Plap – Phospholipase A2 activator protein, isoform A in Drosophila melanogaster [Q9VPY2]

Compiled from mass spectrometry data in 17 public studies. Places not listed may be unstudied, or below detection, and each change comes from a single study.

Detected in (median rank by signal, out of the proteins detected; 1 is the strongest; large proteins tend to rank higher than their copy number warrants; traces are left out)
S2R+ cells | #540 of 4200 (1 study)
testis | #1000 of 5700 (1 study)
prepupa | #1700 of 6900 (1 study)
embryo | #840 of 1600 (1 study)
midgut | #960 of 1900 (2 studies, 660 to 1300)
whole body | #1600 of 4900 (2 studies, 1200 to 2000)
larva | #1600 of 5100 (2 studies, 1200 to 2100)
S2 cells (Drosophila melanogaster with Cricket paralysis virus) | #860 of 1400 (1 study)
S2 cells | #870 of 1400 (1 study)
head | #1900 of 5300 (3 studies, 1400 to 2500)
flight muscle | #1300 of 2200 (1 study)

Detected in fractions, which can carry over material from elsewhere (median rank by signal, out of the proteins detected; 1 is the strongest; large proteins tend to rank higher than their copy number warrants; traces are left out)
S2 cells, lipid droplets | #230 of 4100 (1 study)
L2-4 cells, cytoplasm | #550 of 3300 (1 study)
L2-4 cells, membranes | #900 of 3900 (1 study)
L2-4 cells, soluble nuclear extract | #1000 of 3800 (1 study)

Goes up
P. entomophila infection (16 h) vs uninfected, in dissected guts of adult female Drosophila melanogaster: 1.5× (n=5)

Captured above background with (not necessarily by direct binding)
formaldehyde crosslinked vs non-crosslinked, in oligo-dT polyA+ RNA pull-downs from Drosophila S2 cells: quantified only in FA (n=3)